Small molecules identified in human stool from people with inflammatory bowel disease

Stool samples from people with inflammatory bowel disease, collected in a biobank, were analysed by reversed-phase (C18) liquid chromatography with tandem mass spectrometry in positive ion mode. Compounds were named by matching their fragment spectra to public reference libraries, which captures only a small fraction of the molecules in a complex material like stool.

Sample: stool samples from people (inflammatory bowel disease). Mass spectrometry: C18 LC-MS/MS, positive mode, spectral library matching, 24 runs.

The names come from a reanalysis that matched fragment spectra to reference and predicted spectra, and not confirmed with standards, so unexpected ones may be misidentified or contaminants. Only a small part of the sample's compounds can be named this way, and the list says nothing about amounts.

Name	Runs identified in
Tryptophan	14/24
Phenylalanine	11/24
12-Ketolithocholic acid	6/24
Lithocholic acid	4/24
Glycocholic acid	3/24
Cholic acid	2/24
Tetrahydroharman-3-carboxylic acid	2/24

Most of the named compounds are bile acids. They include the host-made primary bile acids cholic acid and its glycine conjugate, glycocholic acid, as well as lithocholic acid and 12-ketolithocholic acid, which gut bacteria produce by modifying primary bile acids. Tetrahydroharman-3-carboxylic acid is a tetrahydro-β-carboline that forms from tryptophan and is common in foods, so it most likely comes from the diet.